== LOC100280325 – GDP-mannose 3,5-epimerase 2 isoform 1, Zea mays ==

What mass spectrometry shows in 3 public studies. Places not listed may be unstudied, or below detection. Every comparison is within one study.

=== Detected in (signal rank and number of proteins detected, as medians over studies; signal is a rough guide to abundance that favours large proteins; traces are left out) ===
root | #410 of 1600 (2 studies, 140 to 680)
root (Zea mays with Herbaspirillum seropedicae) | #660 of 1000 (1 study)
leaf | #790 of 1200 (1 study)